Sus scrofa ARHGEF6 – Rac/Cdc42 guanine nucleotide exchange factor 6

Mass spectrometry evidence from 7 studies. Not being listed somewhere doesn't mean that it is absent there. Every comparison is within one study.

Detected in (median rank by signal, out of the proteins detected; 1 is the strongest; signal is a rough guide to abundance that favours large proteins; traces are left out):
lung  rank 1700 of 4600 (1 study)
peripheral blood mononuclear cells  rank 1400 of 2800 (1 study)
stomach fundus  rank 1500 of 2400 (1 study)
airway leukocytes  rank 1700 of 2400 (1 study)
lung  rank 2900 of 6100 (1 study)
caudate nucleus  rank 2800 of 5100 (1 study)

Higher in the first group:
Duchenne muscular dystrophy model (DMD exon 52 deletion) vs wild type [skeletal muscle (tibialis cranialis) of 3.5-month-old pigs]: 1.8x (n=3)